Saccharomyces cerevisiae TOR2, Serine/threonine-protein kinase TOR2

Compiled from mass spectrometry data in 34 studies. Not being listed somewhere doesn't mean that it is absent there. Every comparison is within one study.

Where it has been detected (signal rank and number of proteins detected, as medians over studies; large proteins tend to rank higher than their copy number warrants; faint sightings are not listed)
  cultured cells; rank 2000 of 3800 (28 studies, middle half 1500 to 2600)

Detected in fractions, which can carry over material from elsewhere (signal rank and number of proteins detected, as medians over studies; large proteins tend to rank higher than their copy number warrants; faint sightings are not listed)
  cultured cells, vacuolar membrane; rank 230 of 2600 (1 study)
  cultured cells, chromatin; rank 520 of 4600 (1 study)
  cultured cells, nucleus; rank 610 of 3400 (1 study)
  cultured cells, soluble fraction; rank 720 of 2700 (1 study)

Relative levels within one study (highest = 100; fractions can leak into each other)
  fractions of cultured cells: carbonate-washed membranes 100, ER membranes, Rtn1 immunoisolation 85, crude membranes 62, whole 26

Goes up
  whole-cell extract of alpha-factor G1-arrested Saccharomyces cerevisiae cells | Zeocin vs untreated, in arp8 deletion cells | 1.3× (n=3)
  whole-cell homogenate of Saccharomyces cerevisiae (strain SSY122) cells grown in SCD medium | 8 mM DTT (2 h) vs untreated | 4× (n=3)

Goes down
  clarified lysate of Saccharomyces cerevisiae BY4742 cells from log-phase culture | desiccated and rehydrated soluble fraction vs total lysate | 2.5× (n=3)

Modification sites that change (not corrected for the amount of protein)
  S2013 phosphorylation (P32600): Saccharomyces cerevisiae cells grown in synthetic dextrose complete medium | rim15 deletion vs wild type, both treated with rapamycin for 1 h | 2.9× higher (n=3)
  S2013 phosphorylation (P32600): Saccharomyces cerevisiae cells grown in SD medium | 8 days of starvation vs exponential growth, both untreated | 3.8× higher (n=3)